TRIM25 (Tripartite motif containing 25), Sus scrofa

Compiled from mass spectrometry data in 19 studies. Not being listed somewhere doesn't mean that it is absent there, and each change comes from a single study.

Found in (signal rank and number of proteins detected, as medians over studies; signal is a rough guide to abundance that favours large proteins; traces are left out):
- lung lower lobe	no. 280 of 3200 (1 study)
- lung upper lobe	no. 310 of 2900 (1 study)
- pancreatic ductal organoids	no. 540 of 8300 (1 study)
- endometrium	no. 1100 of 5100 (1 study)
- duodenum	no. 900 of 3500 (1 study)
- lung	no. 810 of 2800 (2 studies, 490 to 1100)
- stomach pylorus	no. 910 of 3000 (1 study)
- cecum	no. 1000 of 3500 (1 study)
- liver	no. 1100 of 3700 (2 studies, 1000 to 1200)
- ileum	no. 1100 of 3300 (1 study)
- jejunum	no. 1200 of 3500 (1 study)
- artery	no. 930 of 2100 (1 study)
- distal colon	no. 1200 of 3200 (1 study)
- lung	no. 1400 of 4200 (2 studies, 1200 to 1700)
- airway leukocytes	no. 1300 of 2400 (1 study)
- pancreas	no. 2200 of 6500 (2 studies, 980 to 3400)
- stomach fundus	no. 1300 of 2400 (1 study)
- heart	no. 1400 of 2400 (1 study)
- anterior pituitary cells	no. 2300 of 6400 (1 study)
- peripheral blood mononuclear cells	no. 1700 of 2800 (1 study)
- kidney	no. 1900 of 3300 (1 study)
- granulosa cells	no. 1900 of 3100 (1 study)
- proximal colon	no. 2000 of 3500 (1 study)

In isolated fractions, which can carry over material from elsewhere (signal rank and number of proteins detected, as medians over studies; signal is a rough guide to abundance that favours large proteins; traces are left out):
- artery, decellularized extracellular matrix	no. 570 of 2400 (1 study)

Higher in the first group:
- Duchenne muscular dystrophy model (DMD exon 52 deletion) vs wild type — skeletal muscle (tibialis cranialis) of 3.5-month-old pigs — 2.3× (n=3)